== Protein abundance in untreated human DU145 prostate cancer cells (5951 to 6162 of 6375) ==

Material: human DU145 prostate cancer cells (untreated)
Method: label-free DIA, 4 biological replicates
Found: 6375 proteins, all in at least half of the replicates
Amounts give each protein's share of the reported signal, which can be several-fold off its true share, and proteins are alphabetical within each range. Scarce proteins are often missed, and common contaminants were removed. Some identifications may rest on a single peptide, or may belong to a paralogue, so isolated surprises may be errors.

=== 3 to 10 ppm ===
ACTN2
AGFG2
APBA3
APC
ARHGAP10
ATP8B1
BOK
BTN3A3/BTN3A1/BTN3A2
C19orf47
CCDC59
CCDC9B
CEP20
CGREF1
CHD7
CLDN1
CLDN4
CLOCK
CORO1A
CPTP
CSF1
DENND11
DGCR2
DNAJC25
DOLK
EDRF1
ELOVL5
ERF
FAM107B
FNIP1
GSTCD
HAUS7
HDDC3
HMGN5
HOOK2
IFIT3
IGFBP5
IP6K1
ITGA1
ITPKC
LDLRAP1
LRR1
MAN2A2
MAP3K7
MAPKAPK3
METTL5
MICALL2
NAT1
NCOA7
NEO1
NRDE2
P3H2
PACS2
PAPOLG
PARP14
PASK
PCBD2
PIBF1
PIGM
PIP4K2B
PLEKHG3
POLR3E
POM121
PPDPF
PPIC
PSRC1
PTGR3
QSER1
RAP2C
RECQL5
RUNX1
RXRB
SCRN3
SHARPIN
SIX4
SLC39A6
SLC39A9
SLC41A3
SLC9A1
SORBS1
SRSF8
SS18
STIM2
STK11IP
STN1
SYTL1
TAB2
TAF13
TBC1D7
TEFM
TIMM17A
TMED3
TNFAIP3
TRAPPC9
UBE2G2
UQCC3
ZNF106
ZNF503/ZNF703

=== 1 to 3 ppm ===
ALG9
ANAPC10
AP4B1
AP5B1
APTX
AREG
ATP12A
ATRN
BANP
BOD1
C14orf119
C5orf24
CADM4
CBX4
CCDC88C
CCNY
CDC25B
CDK5RAP1
CENPS
CES2
CHKA
COA4
CTIF
DCUN1D3
DCUN1D4
DGCR6L
DMAC1
DNHD1
DROSHA
DTWD1
DUSP11
E2F3
EMSY
EP300
ERICH1
ETV3
FAM234B
FAS
FBXO5
GNPTAB
GPN2
HERPUD1
HLA-F
HSPG2
ICE1
IFIH1
INTS12
IPO13
JMY
KLHL12
LAGE3
LPAR1
LRCH4
LYPD3
MBD1
MED16
METTL17
MFSD5
MX1
NABP2
NEMP1
NFATC3
NKAPD1
NKTR
NRGN
OFD1
PIAS2
PIGBOS1
PJA2
PLEKHF2
PMS2P11
PPP1R13B
PRKAR2B
PTPMT1
R3HDM4
RAD9A
RASA2
RBM23
RNF216
RPAP2
SCAP
SETD6
SLC25A44
SLC35D2
SMAD4
SMIM13
SMUG1
SNTB1
SNX11
SRBD1
SREK1IP1
SUPT3H
TARS3
TCTN3
TGIF1/TGIF2
THTPA
TIMP2
TINF2
TJP3
TTC9
TXNL4B
UBE2L6
UBXN8
UIMC1
UMAD1
UNC119
VSIR
WDR7
WDR91
WRN
YY1
ZC3H8
ZNF217
ZNF281
ZNF385A